His-Trp

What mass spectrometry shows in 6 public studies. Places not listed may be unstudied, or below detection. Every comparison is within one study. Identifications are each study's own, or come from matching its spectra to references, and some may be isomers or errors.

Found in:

blood serum (Homo sapiens): 3 studies
jejunum lumen (Homo sapiens): 1 study
small intestine lumen (microbial community with Homo sapiens): 1 study
stool (microbial community with Homo sapiens): 1 study

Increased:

serum of male student race walkers | immediately after race walking vs before exercise | 3.2-fold (n=19)

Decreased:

feces of infants and young children | age 24 months vs birth | 5.2-fold (n=40)